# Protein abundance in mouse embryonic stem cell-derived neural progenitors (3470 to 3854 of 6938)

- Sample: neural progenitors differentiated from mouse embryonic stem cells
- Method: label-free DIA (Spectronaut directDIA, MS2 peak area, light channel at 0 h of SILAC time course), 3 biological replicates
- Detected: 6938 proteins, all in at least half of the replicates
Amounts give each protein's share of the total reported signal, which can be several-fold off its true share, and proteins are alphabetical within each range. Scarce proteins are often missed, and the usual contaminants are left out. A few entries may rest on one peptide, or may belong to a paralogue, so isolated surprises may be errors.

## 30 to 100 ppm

| gene name | accession | protein name |
| --- | --- | --- |
| Abraxas2 | Q3TCJ1 | BRISC complex subunit Abraxas 2 |
| Acbd3 | Q8BMP6 | Golgi resident protein GCP60 |
| Agpat1 | O35083 | 1-acyl-sn-glycerol-3-phosphate acyltransferase alpha |
| Aldh16a1 | Q571I9 | Aldehyde dehydrogenase family 16 member A1 |
| Aldh5a1 | Q8BWF0 | Succinate-semialdehyde dehydrogenase, mitochondrial |
| Alg11 | Q3TZM9 | GDP-Man:Man(3)GlcNAc(2)-PP-Dol alpha-1,2-mannosyltransferase |
| Ankrd46 | Q8BTZ5 | Ankyrin repeat domain-containing protein 46 |
| Arid1b | E9Q4N7 | AT-rich interactive domain-containing protein 1B |
| Armcx1 | Q9CX83 | Armadillo repeat-containing X-linked protein 1 |
| Ascc1 | Q9D8Z1 | Activating signal cointegrator 1 complex subunit 1 |
| Ascc3 | E9PZJ8 | Activating signal cointegrator 1 complex subunit 3 |
| Asrgl1 | Q8C0M9 | Isoaspartyl peptidase/L-asparaginase |
| Atad5 | Q4QY64 | ATPase family AAA domain-containing protein 5 |
| Atg3 | Q9CPX6 | Ubiquitin-like-conjugating enzyme ATG3 |
| Atp5mc2 | P56383 | ATP synthase F(0) complex subunit C2, mitochondrial |
| Auh | Q9JLZ3 | Methylglutaconyl-CoA hydratase, mitochondrial |
| Bcas3 | Q8CCN5 | BCAS3 microtubule associated cell migration factor |
| Bid | P70444 | BH3-interacting domain death agonist |
| Brd1 | G5E8P1 | Bromodomain-containing protein 1 |
| Ca13 | Q9D6N1 | Carbonic anhydrase 13 |
| Cbll1 | Q9JIY2 | E3 ubiquitin-protein ligase Hakai |
| Cc2d1b | Q8BRN9 | Coiled-coil and C2 domain-containing protein 1B |
| Ccdc117 | Q6PB51 | Coiled-coil domain-containing protein 117 |
| Ccdc93 | Q7TQK5 | Coiled-coil domain-containing protein 93 |
| Cd81 | P35762 | CD81 antigen |
| Cdkn2a | Q64364 | Tumor suppressor ARF |
| Cep170 | Q6A065 | Centrosomal protein of 170 kDa |
| Cercam | A3KGW5 | Inactive glycosyltransferase 25 family member 3 |
| Clybl | Q8R4N0 | Citramalyl-CoA lyase, mitochondrial |
| Cnpy3 | Q9DAU1 | Protein canopy homolog 3 |
| Cog2 | Q921L5 | Conserved oligomeric Golgi complex subunit 2 |
| Cog4 | Q8R1U1 | Conserved oligomeric Golgi complex subunit 4 |
| Cog7 | Q3UM29 | Conserved oligomeric Golgi complex subunit 7 |
| Commd8 | Q9CZG3 | COMM domain-containing protein 8 |
| Coprs | Q9CQ13 | Coordinator of PRMT5 and differentiation stimulator |
| Cpped1 | Q8BFS6 | Serine/threonine-protein phosphatase CPPED1 |
| Cracd | Q5PR69 | Capping protein-inhibiting regulator of actin dynamics |
| Dennd6a | Q8BH65 | Protein DENND6A |
| Derpc | P0CG14 | Decreased expression in renal and prostate cancer protein |
| Dsn1 | Q9CYC5 | Kinetochore-associated protein DSN1 homolog |
| Dynlt1 | P51807 | Dynein light chain Tctex-type 1 |
| Dyrk1a | Q61214 | Dual specificity tyrosine-phosphorylation-regulated kinase 1A |
| Ell | O08856 | RNA polymerase II elongation factor ELL |
| Eloa | Q8CB77 | Elongin-A |
| Ephb2 | P54763 | Ephrin type-B receptor 2 |
| Extl2 | Q9ES89 | Exostosin-like 2 |
| Fam118b | Q8C569 | Protein FAM118B |
| Fam76b | Q80XP8 | Protein FAM76B |
| Fbxw11 | Q5SRY7 | F-box/WD repeat-containing protein 11 |
| Fiz1 | Q9WTJ4 | Flt3-interacting zinc finger protein 1 |
| Fkbp2 | P45878 | Peptidyl-prolyl cis-trans isomerase FKBP2 |
| Fn3krp | Q8K274 | Ketosamine-3-kinase |
| Fxn | O35943 | Frataxin, mitochondrial |
| Gab1 | Q9QYY0 | GRB2-associated-binding protein 1 |
| Galm | Q8K157 | Galactose mutarotase |
| Gga1 | Q8R0H9 | ADP-ribosylation factor-binding protein GGA1 |
| Gne | Q91WG8 | Bifunctional UDP-N-acetylglucosamine 2-epimerase/N-acetylmannosamine kinase |
| Gng2 | P63213 | Guanine nucleotide-binding protein G(I)/G(S)/G(O) subunit gamma-2 |
| Gnl3l | Q6PGG6 | Guanine nucleotide-binding protein-like 3-like protein |
| Golt1b | Q9CR60 | Vesicle transport protein GOT1B |
| Greb1l | B9EJV3 | GREB1-like protein |
| Gtf2h4 | O70422 | General transcription factor IIH subunit 4 |
| Hmg20a | Q9DC33 | High mobility group protein 20A |
| Iqcb1 | Q8BP00 | IQ calmodulin-binding motif-containing protein 1 |
| Kat7 | Q5SVQ0 | Histone acetyltransferase KAT7 |
| Kcmf1 | Q80UY2 | E3 ubiquitin-protein ligase KCMF1 |
| Kdm5c | P41230 | Lysine-specific demethylase 5C |
| Khdrbs3 | Q9R226 | KH domain-containing, RNA-binding, signal transduction-associated protein 3 |
| Kif20a | P97329 | Kinesin-like protein KIF20A |
| L2hgdh | Q91YP0 | L-2-hydroxyglutarate dehydrogenase, mitochondrial |
| L3mbtl2 | P59178 | Lethal(3)malignant brain tumor-like protein 2 |
| Lamtor3 | O88653 | Ragulator complex protein LAMTOR3 |
| Lias | Q99M04 | Lipoyl synthase, mitochondrial |
| Lin7a | Q8JZS0 | Protein lin-7 homolog A |
| Lman2l | P59481 | VIP36-like protein |
| Lrba | Q9ESE1 | Lipopolysaccharide-responsive and beige-like anchor protein |
| Luzp1 | Q8R4U7 | Leucine zipper protein 1 |
| Maea | Q4VC33 | E3 ubiquitin-protein transferase MAEA |
| Mapkapk2 | P49138 | MAP kinase-activated protein kinase 2 |
| Mcat | Q8R3F5 | Malonyl-CoA-acyl carrier protein transacylase, mitochondrial |
| Mfn1 | Q811U4 | Mitofusin-1 |
| Mis12 | Q9CY25 | Protein MIS12 homolog |
| Mrpl3 | Q99N95 | Large ribosomal subunit protein uL3m |
| Mrpl55 | Q9CZ83 | Large ribosomal subunit protein mL55 |
| Msmo1 | Q9CRA4 | Methylsterol monooxygenase 1 |
| Mtf2 | Q02395 | Metal-response element-binding transcription factor 2 |
| Mtmr14 | Q8VEL2 | Phosphatidylinositol-3,5-bisphosphate 3-phosphatase MTMR14 |
| Mvk | Q9R008 | Mevalonate kinase |
| Myadm | O35682 | Myeloid-associated differentiation marker |
| N4bp1 | Q6A037 | NEDD4-binding protein 1 |
| Naa20 | P61600 | N-alpha-acetyltransferase 20 |
| Nagk | Q9QZ08 | N-acetyl-D-glucosamine kinase |
| Ncor1 | Q60974 | Nuclear receptor corepressor 1 |
| Ndufaf3 | Q9JKL4 | NADH dehydrogenase [ubiquinone] 1 alpha subcomplex assembly factor 3 |
| Ndufaf7 | Q9CWG8 | Protein arginine methyltransferase NDUFAF7, mitochondrial |
| Ndufs5 | Q99LY9 | NADH dehydrogenase [ubiquinone] iron-sulfur protein 5 |
| Nectin2 | P32507 | Nectin-2 |
| Nedd1 | P33215 | Protein NEDD1 |
| Nol8 | Q3UHX0 | Nucleolar protein 8 |
| Nsd1 | O88491 | Histone-lysine N-methyltransferase, H3 lysine-36 specific |
| Nsmce2 | Q91VT1 | E3 SUMO-protein ligase NSE2 |
| Nt5c | Q9JM14 | 5'(3')-deoxyribonucleotidase, cytosolic type |
| Nudt14 | Q9D142 | Uridine diphosphate glucose pyrophosphatase NUDT14 |
| Osbpl11 | Q8CI95 | Oxysterol-binding protein-related protein 11 |
| Pard3 | Q99NH2 | Partitioning defective 3 homolog |
| Pcbp3 | P57722 | Poly(rC)-binding protein 3 |
| Pdlim4 | P70271 | PDZ and LIM domain protein 4 |
| Pdxp | P60487 | Chronophin |
| Pex5 | O09012 | Peroxisomal targeting signal 1 receptor |
| Pimreg | Q8BFY7 | Protein PIMREG |
| Pkp4 | Q68FH0 | Plakophilin-4 |
| Plbd2 | Q3TCN2 | Putative phospholipase B-like 2 |
| Plod1 | Q9R0E2 | Procollagen-lysine,2-oxoglutarate 5-dioxygenase 1 |
| Pole | Q9WVF7 | DNA polymerase epsilon catalytic subunit A |
| Ppil3 | Q9D6L8 | Peptidyl-prolyl cis-trans isomerase-like 3 |
| Prc1 | Q99K43 | Protein regulator of cytokinesis 1 |
| Prkag1 | O54950 | 5'-AMP-activated protein kinase subunit gamma-1 |
| Prkci | Q62074 | Protein kinase C iota type |
| Q922M7 | Q922M7 | Ashwin |
| Rac3 | P60764 | Ras-related C3 botulinum toxin substrate 3 |
| Rad18 | Q9QXK2 | E3 ubiquitin-protein ligase RAD18 |
| Rai14 | Q9EP71 | Ankycorbin |
| Ramac | Q9CQY2 | RNA guanine-N7 methyltransferase activating subunit |
| Rap2c | Q8BU31 | Ras-related protein Rap-2c |
| Rassf4 | Q8CB96 | Ras association domain-containing protein 4 |
| Recql | Q9Z129 | ATP-dependent DNA helicase Q1 |
| Rfx3 | P48381 | Transcription factor RFX3 |
| Rhpn2 | Q8BWR8 | Rhophilin-2 |
| Riok3 | Q9DBU3 | Serine/threonine-protein kinase RIO3 |
| Rnf213 | E9Q555 | E3 ubiquitin-protein ligase RNF213 |
| Rnf214 | Q8BFU3 | RING finger protein 214 |
| Rnf220 | Q6PDX6 | E3 ubiquitin-protein ligase Rnf220 |
| Rnf7 | Q9WTZ1 | RING-box protein 2 |
| Rybp | Q8CCI5 | RING1 and YY1-binding protein |
| Sdhd | Q9CXV1 | Succinate dehydrogenase [ubiquinone] cytochrome b small subunit, mitochondrial |
| Sec16a | E9QAT4 | Protein transport protein Sec16A |
| Sema4c | Q64151 | Semaphorin-4C |
| Sephs2 | P97364 | Selenide, water dikinase 2 |
| Setd7 | Q8VHL1 | Histone-lysine N-methyltransferase SETD7 |
| Sinhcaf | Q8C8M1 | SIN3-HDAC complex-associated factor |
| Slc12a4 | Q9JIS8 | Solute carrier family 12 member 4 |
| Slc25a10 | Q9QZD8 | Mitochondrial dicarboxylate carrier |
| Slc30a7 | Q9JKN1 | Zinc transporter 7 |
| Smad5 | P97454 | Mothers against decapentaplegic homolog 5 |
| Smarcc2 | Q6PDG5 | SWI/SNF complex subunit SMARCC2 |
| Srek1 | Q8BZX4 | Splicing regulatory glutamine/lysine-rich protein 1 |
| Srfbp1 | Q9CZ91 | Serum response factor-binding protein 1 |
| Suds3 | Q8BR65 | Sin3 histone deacetylase corepressor complex component SDS3 |
| Suv39h2 | Q9EQQ0 | Histone-lysine N-methyltransferase SUV39H2 |
| Tada1 | Q99LM9 | Transcriptional adapter 1 |
| Tdg | P56581 | G/T mismatch-specific thymine DNA glycosylase |
| Tdp1 | Q8BJ37 | Tyrosyl-DNA phosphodiesterase 1 |
| Thoc5 | Q8BKT7 | THO complex subunit 5 homolog |
| Tprkb | Q8QZZ7 | EKC/KEOPS complex subunit Tprkb |
| Trabd | Q99JY4 | TraB domain-containing protein |
| Trappc1 | Q5NCF2 | Trafficking protein particle complex subunit 1 |
| Trappc2l | Q9JME7 | Trafficking protein particle complex subunit 2-like protein |
| Trmt10c | Q3UFY8 | tRNA methyltransferase 10 homolog C |
| Trrap | Q80YV3 | Transformation/transcription domain-associated protein |
| Trub1 | Q8C0D0 | Pseudouridylate synthase TRUB1 |
| Tubb3 | Q9ERD7 | Tubulin beta-3 chain |
| Twsg1 | Q9EP52 | Twisted gastrulation protein homolog 1 |
| Txnl4a | P83877 | Thioredoxin-like protein 4A |
| Txnrd2 | Q9JLT4 | Thioredoxin reductase 2, mitochondrial |
| Uba5 | Q8VE47 | Ubiquitin-like modifier-activating enzyme 5 |
| Usp11 | Q99K46 | Ubiquitin carboxyl-terminal hydrolase 11 |
| Usp22 | Q5DU02 | Ubiquitin carboxyl-terminal hydrolase 22 |
| Vma22 | Q8VE99 | Vacuolar ATPase assembly protein VMA22 |
| Vps26c | O35075 | Vacuolar protein sorting-associated protein 26C |
| Vps33a | Q9D2N9 | Vacuolar protein sorting-associated protein 33A |
| Vrk2 | Q8BN21 | Serine/threonine-protein kinase VRK2 |
| Washc5 | Q8C2E7 | WASH complex subunit 5 |
| Wdr4 | Q9EP82 | tRNA (guanine-N(7)-)-methyltransferase non-catalytic subunit WDR4 |
| Wdr91 | Q7TMQ7 | WD repeat-containing protein 91 |
| Wipf2 | Q6PEV3 | WAS/WASL-interacting protein family member 2 |
| Zfpl1 | Q9DB43 | Zinc finger protein-like 1 |
| Zfyve27 | Q3TXX3 | Protrudin |

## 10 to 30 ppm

| gene name | protein id | protein |
| --- | --- | --- |
| Abcd3 | P55096 | ATP-binding cassette sub-family D member 3 |
| Abitram | Q80ZQ9 | Protein Abitram |
| Acbd6 | Q9D061 | Acyl-CoA-binding domain-containing protein 6 |
| Adar | Q99MU3 | Double-stranded RNA-specific adenosine deaminase |
| Adgrl2 | Q8JZZ7 | Adhesion G protein-coupled receptor L2 |
| Alg5 | Q9DB25 | Dolichyl-phosphate beta-glucosyltransferase |
| Ap1s1 | P61967 | AP-1 complex subunit sigma-1A |
| Apoe | P08226 | Apolipoprotein E |
| Araf | P04627 | Serine/threonine-protein kinase A-Raf |
| Arfgef2 | A2A5R2 | Brefeldin A-inhibited guanine nucleotide-exchange protein 2 |
| Arhgap5 | P97393 | Rho GTPase-activating protein 5 |
| Ark2n | Q8BH50 | Protein ARK2N |
| Armcx3 | Q8BHS6 | Armadillo repeat-containing X-linked protein 3 |
| Arpin | Q9D0A3 | Arpin |
| Arrb1 | Q8BWG8 | Beta-arrestin-1 |
| Arvcf | P98203 | Splicing regulator ARVCF |
| Ate1 | Q9Z2A5 | Arginyl-tRNA--protein transferase 1 |
| Atf7 | Q8R0S1 | Cyclic AMP-dependent transcription factor ATF-7 |
| Atp1b1 | P14094 | Sodium/potassium-transporting ATPase subunit beta-1 |
| Atp5mj | P56379 | ATP synthase F(0) complex subunit j, mitochondrial |
| Aurkb | O70126 | Aurora kinase B |
| Babam2 | Q8K3W0 | BRISC and BRCA1-A complex member 2 |
| Baz1a | O88379 | Bromodomain adjacent to zinc finger domain protein 1A |
| Bckdhb | Q6P3A8 | 2-oxoisovalerate dehydrogenase subunit beta, mitochondrial |
| Blm | O88700 | RecQ-like DNA helicase BLM |
| Bud23 | Q9CY21 | 18S rRNA (guanine-N(7))-methyltransferase |
| C2cd5 | Q7TPS5 | C2 domain-containing protein 5 |
| Camsap3 | Q80VC9 | Calmodulin-regulated spectrin-associated protein 3 |
| Cbr4 | Q91VT4 | 3-oxoacyl-[acyl-carrier-protein] reductase |
| Ccdc43 | Q9CR29 | Coiled-coil domain-containing protein 43 |
| Ccdc59 | Q8R2N0 | Thyroid transcription factor 1-associated protein 26 |
| Ccnk | O88874 | Cyclin-K |
| Cd276 | Q8VE98 | CD276 antigen |
| Cdk13 | Q69ZA1 | Cyclin-dependent kinase 13 |
| Cdk5 | P49615 | Cyclin-dependent kinase 5 |
| Cep97 | Q9CZ62 | Centrosomal protein of 97 kDa |
| Chmp6 | P0C0A3 | Charged multivesicular body protein 6 |
| Chuk | Q60680 | Inhibitor of nuclear factor kappa-B kinase subunit alpha |
| Ciao2b | Q9D187 | Cytosolic iron-sulfur assembly component 2B |
| Cks1b | P61025 | Cyclin-dependent kinases regulatory subunit 1 |
| Clip1 | Q922J3 | CAP-Gly domain-containing linker protein 1 |
| Clk3 | O35492 | Dual specificity protein kinase CLK3 |
| Commd5 | Q8R395 | COMM domain-containing protein 5 |
| Coq4 | Q8BGB8 | Ubiquinone biosynthesis protein COQ4 homolog, mitochondrial |
| Cox20 | Q9D7J4 | Cytochrome c oxidase assembly protein COX20, mitochondrial |
| Csnk1e | Q9JMK2 | Casein kinase I isoform epsilon |
| Csrp1 | P97315 | Cysteine and glycine-rich protein 1 |
| Custos | Q3UY34 | Protein CUSTOS |
| Cwf19l2 | Q8BG79 | CWF19-like protein 2 |
| Dclk2 | Q6PGN3 | Serine/threonine-protein kinase DCLK2 |
| Dcp1a | Q91YD3 | mRNA-decapping enzyme 1A |
| Dcun1d1 | Q9QZ73 | DCN1-like protein 1 |
| Dhx40 | Q6PE54 | Probable ATP-dependent RNA helicase DHX40 |
| Dipk2a | Q3USZ8 | Divergent protein kinase domain 2A |
| Dock1 | Q8BUR4 | Dedicator of cytokinesis protein 1 |
| Dpcd | Q8BPA8 | Protein DPCD |
| Dst | Q91ZU6 | Dystonin |
| Ebpl | Q9D0P0 | Emopamil-binding protein-like |
| Elmo1 | Q8BPU7 | Engulfment and cell motility protein 1 |
| Elmod2 | Q8BGF6 | ELMO domain-containing protein 2 |
| Epn2 | Q8CHU3 | Epsin-2 |
| Fbxl19 | Q6PB97 | F-box/LRR-repeat protein 19 |
| Fig4 | Q91WF7 | Polyphosphoinositide phosphatase |
| Fkbp10 | Q61576 | Peptidyl-prolyl cis-trans isomerase FKBP10 |
| Flywch1 | Q8CI03 | FLYWCH-type zinc finger-containing protein 1 |
| Gabpb1 | Q00420 | GA-binding protein subunit beta-1 |
| Galnt1 | O08912 | Polypeptide N-acetylgalactosaminyltransferase 1 |
| Get1 | Q8K0D7 | Guided entry of tail-anchored proteins factor 1 |
| Ggh | Q9Z0L8 | Gamma-glutamyl hydrolase |
| Gins3 | Q9CY94 | DNA replication complex GINS protein PSF3 |
| Gmds | Q8K0C9 | GDP-mannose 4,6 dehydratase |
| Gna13 | P27601 | Guanine nucleotide-binding protein subunit alpha-13 |
| Gnb4 | P29387 | Guanine nucleotide-binding protein subunit beta-4 |
| Gnpda2 | Q9CRC9 | Glucosamine-6-phosphate deaminase 2 |
| Gpaa1 | Q9WTK3 | GPI-anchor transamidase component GPAA1 |
| Gpx3 | P46412 | Glutathione peroxidase 3 |
| Gsk3a | Q2NL51 | Glycogen synthase kinase-3 alpha |
| Gtf3c2 | Q8BL74 | General transcription factor 3C polypeptide 2 |
| Gtpbp8 | Q9CY28 | GTP-binding protein 8 |
| Hagh | Q99KB8 | Hydroxyacylglutathione hydrolase, mitochondrial |
| Haus5 | Q9D786 | HAUS augmin-like complex subunit 5 |
| Hgsnat | Q3UDW8 | Heparan-alpha-glucosaminide N-acetyltransferase |
| Hoxb8 | P09632 | Homeobox protein Hox-B8 |
| Isca2 | Q9DCB8 | Iron-sulfur cluster assembly 2 homolog, mitochondrial |
| Jagn1 | Q5XKN4 | Protein jagunal homolog 1 |
| Kctd5 | Q8VC57 | BTB/POZ domain-containing protein KCTD5 |
| Kdm3a | Q6PCM1 | Lysine-specific demethylase 3A |
| Kif1c | O35071 | Kinesin-like protein KIF1C |
| Kif20b | Q80WE4 | Kinesin-like protein KIF20B |
| Lemd2 | Q6DVA0 | LEM domain-containing protein 2 |
| Limk2 | O54785 | LIM domain kinase 2 |
| Lipt2 | Q9D009 | Octanoyl-[acyl-carrier-protein]:protein N-octanoyltransferase LIPT2, mitochondrial |
| Lsr | Q99KG5 | Lipolysis-stimulated lipoprotein receptor |
| Marchf5 | Q3KNM2 | E3 ubiquitin-protein ligase MARCHF5 |
| Mcu | Q3UMR5 | Calcium uniporter protein, mitochondrial |
| Med16 | Q6PGF3 | Mediator of RNA polymerase II transcription subunit 16 |
| Med24 | Q99K74 | Mediator of RNA polymerase II transcription subunit 24 |
| Med27 | Q9DB40 | Mediator of RNA polymerase II transcription subunit 27 |
| Med6 | Q921D4 | Mediator of RNA polymerase II transcription subunit 6 |
| Mettl26 | Q9DCS2 | Methyltransferase-like 26 |
| Minpp1 | Q9Z2L6 | Multiple inositol polyphosphate phosphatase 1 |
| Mipep | A6H611 | Mitochondrial intermediate peptidase |
| Mlf2 | Q99KX1 | Myeloid leukemia factor 2 |
| Mnd1 | Q8K396 | Meiotic nuclear division protein 1 homolog |
| Mrpl2 | Q9D773 | Large ribosomal subunit protein uL2m |
| Mrpl34 | Q99N91 | Large ribosomal subunit protein bL34m |
| Mrps11 | Q9DCA2 | Small ribosomal subunit protein uS11m |
| Mrps33 | Q9D2R8 | Small ribosomal subunit protein mS33 |
| Mrps35 | Q8BJZ4 | Small ribosomal subunit protein mS35 |
| Msh3 | P13705 | DNA mismatch repair protein Msh3 |
| Mtif2 | Q91YJ5 | Translation initiation factor IF-2, mitochondrial |
| Mtmr3 | Q8K296 | Phosphatidylinositol-3,5-bisphosphate 3-phosphatase MTMR3 |
| Mtpap | Q9D0D3 | Poly(A) RNA polymerase, mitochondrial |
| Myo18a | Q9JMH9 | Unconventional myosin-XVIIIa |
| Nabp1/Nabp2 | Q8BGW5 | SOSS complex subunit B2 |
| Naxe | Q8K4Z3 | NAD(P)H-hydrate epimerase |
| Ndufb1 | P0DN34 | NADH dehydrogenase [ubiquinone] 1 beta subcomplex subunit 1 |
| Ndufb7 | Q9CR61 | NADH dehydrogenase [ubiquinone] 1 beta subcomplex subunit 7 |
| Nepro | Q8R2U2 | Nucleolus and neural progenitor protein |
| Nfya | P23708 | Nuclear transcription factor Y subunit alpha |
| Nkrf | Q8BY02 | NF-kappa-B-repressing factor |
| Noc3l | Q8VI84 | Nucleolar complex protein 3 homolog |
| Nudt3 | Q9JI46 | Diphosphoinositol polyphosphate phosphohydrolase 1 |
| Pakap | O54931 | PALM2-AKAP2 fusion protein |
| Pan2 | Q8BGF7 | PAN2-PAN3 deadenylation complex catalytic subunit Pan2 |
| Pcnx4 | Q3UVY5 | Pecanex-like protein 4 |
| Pctp | P53808 | Phosphatidylcholine transfer protein |
| Pcyox1 | Q9CQF9 | Prenylcysteine oxidase 1 |
| Pdxk | Q8K183 | Pyridoxal kinase |
| Phf10 | Q9D8M7 | PHD finger protein 10 |
| Phyhipl | Q8BGT8 | Phytanoyl-CoA hydroxylase-interacting protein-like |
| Pigt | Q8BXQ2 | GPI-anchor transamidase component PIGT |
| Plcb3 | P51432 | 1-phosphatidylinositol 4,5-bisphosphate phosphodiesterase beta-3 |
| Plekhf2 | Q91WB4 | Pleckstrin homology domain-containing family F member 2 |
| Plscr1 | Q9JJ00 | Phospholipid scramblase 1 |
| Pnkp | Q9JLV6 | Bifunctional polynucleotide phosphatase/kinase |
| Polb | Q8K409 | DNA polymerase beta |
| Pole2 | O54956 | DNA polymerase epsilon subunit 2 |
| Polr2i | P60898 | DNA-directed RNA polymerase II subunit RPB9 |
| Ppp1r1a | Q9ERT9 | Protein phosphatase 1 regulatory subunit 1A |
| Prpf39 | Q8K2Z2 | Pre-mRNA-processing factor 39 |
| Psmg3 | Q9CZH3 | Proteasome assembly chaperone 3 |
| Ptdss2 | Q9Z1X2 | Phosphatidylserine synthase 2 |
| Ptpn12 | P35831 | Tyrosine-protein phosphatase non-receptor type 12 |
| Rab4a | P56371 | Ras-related protein Rab-4A |
| Rabac1 | Q9Z0S9 | Prenylated Rab acceptor protein 1 |
| Rabggtb | P53612 | Geranylgeranyl transferase type-2 subunit beta |
| Ralbp1 | Q62172 | RalA-binding protein 1 |
| Rbfox2 | Q8BP71 | RNA binding protein fox-1 homolog 2 |
| Rbm12b2 | Q66JV4 | RNA-binding protein 12B-B |
| Rbm33 | Q9CXK9 | RNA-binding protein 33 |
| Rbmx2 | Q8R0F5 | RNA-binding motif protein, X-linked 2 |
| Retreg3 | Q9CQV4 | Reticulophagy regulator 3 |
| Rft1 | Q8C3B8 | Man(5)GlcNAc(2)-PP-dolichol translocation protein RFT1 |
| Ric8a | Q3TIR3 | Chaperone Ric-8A |
| Rictor | Q6QI06 | Rapamycin-insensitive companion of mTOR |
| Rps6kb1 | Q8BSK8 | Ribosomal protein S6 kinase beta-1 |
| Saal1 | Q9D2C2 | Protein SAAL1 |
| Scyl2 | Q8CFE4 | SCY1-like protein 2 |
| Sdf2 | Q9DCT5 | Stromal cell-derived factor 2 |
| Septin3 | Q9Z1S5 | Neuronal-specific septin-3 |
| Sh3bp4 | Q921I6 | SH3 domain-binding protein 4 |
| Sirt1 | Q923E4 | NAD-dependent protein deacetylase sirtuin-1 |
| Ski | Q60698 | Ski oncogene |
| Smap | Q9R0P4 | Small acidic protein |
| Smc6 | Q924W5 | Structural maintenance of chromosomes protein 6 |
| Smg1 | Q8BKX6 | Serine/threonine-protein kinase SMG1 |
| Snapin | Q9Z266 | SNARE-associated protein Snapin |
| Snf8 | Q9CZ28 | Vacuolar-sorting protein SNF8 |
| Snupn | Q80W37 | Snurportin-1 |
| Spc25 | Q3UA16 | Kinetochore protein Spc25 |
| Spindoc | Q05AH6 | Spindlin interactor and repressor of chromatin-binding protein |
| Spryd4 | Q91WK1 | SPRY domain-containing protein 4 |
| Sptlc1 | O35704 | Serine palmitoyltransferase 1 |
| Sqle | P52019 | Squalene monooxygenase |
| Src | P05480 | Proto-oncogene tyrosine-protein kinase Src |
| Stat5b | P42232 | Signal transducer and activator of transcription 5B |
| Stk25 | Q9Z2W1 | Serine/threonine-protein kinase 25 |
| Stra6 | O70491 | Receptor for retinol uptake STRA6 |
| Sumf2 | Q8BPG6 | Inactive C-alpha-formylglycine-generating enzyme 2 |
| Synj2bp | Q9D6K5 | Synaptojanin-2-binding protein |
| Taco1 | Q8K0Z7 | Translational activator of cytochrome c oxidase 1 |
| Terf1 | P70371 | Telomeric repeat-binding factor 1 |
| Timm22 | Q9CQ85 | Mitochondrial import inner membrane translocase subunit Tim22 |
| Timmdc1 | Q8BUY5 | Complex I assembly factor TIMMDC1, mitochondrial |
| Tjap1 | Q9DCD5 | Tight junction-associated protein 1 |
| Tnf | P06804 | Tumor necrosis factor |
| Tom1l2 | Q5SRX1 | TOM1-like protein 2 |
| Topbp1 | Q6ZQF0 | DNA topoisomerase 2-binding protein 1 |
| Tp53bp2 | Q8CG79 | Apoptosis-stimulating of p53 protein 2 |
| Trip10 | Q8CJ53 | Cdc42-interacting protein 4 |
| Tspan31 | Q9CQ88 | Tetraspanin-31 |
| Ttc3 | O88196 | E3 ubiquitin-protein ligase TTC3 |
| Ube2q1 | Q7TSS2 | Ubiquitin-conjugating enzyme E2 Q1 |
| Uqcc1 | Q9CWU6 | Ubiquinol-cytochrome c reductase complex assembly factor 1 |
| Vps18 | Q8R307 | Vacuolar protein sorting-associated protein 18 homolog |
| Vps72 | Q62481 | Vacuolar protein sorting-associated protein 72 homolog |
| Washc2 | Q6PGL7 | WASH complex subunit 2 |
| Washc3 | Q9CR27 | WASH complex subunit 3 |
| Wdfy1 | E9Q4P1 | WD repeat and FYVE domain-containing protein 1 |
| Wdr26 | Q8C6G8 | WD repeat-containing protein 26 |
| Yeats2 | Q3TUF7 | YEATS domain-containing protein 2 |
| Zfp36l1 | P23950 | mRNA decay activator protein ZFP36L1 |
| Zfp41 | Q02526 | Zinc finger protein 41 |
| Zfx | P17012 | Zinc finger X-chromosomal protein |
| Znf280c | Q6P3Y5 | Zinc finger protein 280C |
| Znf687 | Q9D2D7 | Zinc finger protein 687 |
| Zwint | Q9CQU5 | Outer kinetochore KNL1 complex subunit ZWINT |